PBANKA_1202200 (U5 small nuclear ribonucleoprotein component, putative), Plasmodium berghei

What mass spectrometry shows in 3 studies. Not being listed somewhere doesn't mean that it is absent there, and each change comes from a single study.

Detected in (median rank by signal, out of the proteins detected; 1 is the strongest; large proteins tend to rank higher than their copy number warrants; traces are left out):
- schizonts  rank 690 of 1800 (1 study)
- zygotes  rank 770 of 1200 (1 study)

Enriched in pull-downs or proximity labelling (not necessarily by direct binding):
- anti-RFP pull-downs from Plasmodium berghei ANKA gametocytes | mCherry-PP1c pull-down vs wild-type control pull-down | 16× (n=5)
- anti-RFP pull-downs from Plasmodium berghei ANKA schizonts | mCherry-PP1c pull-down vs wild-type control pull-down | 26× (n=5)